Title: Daphnia magna Transforming growth factor-beta-induced protein Ig-H3 (APZ42_029677)

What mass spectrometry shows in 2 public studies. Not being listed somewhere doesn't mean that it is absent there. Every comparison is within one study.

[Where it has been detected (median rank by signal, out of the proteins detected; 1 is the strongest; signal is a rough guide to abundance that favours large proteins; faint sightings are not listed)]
* whole body: no. 270 of 4400 (1 study)
* whole organism: no. 280 of 2300 (1 study)
* gut: no. 1200 of 5000 (1 study)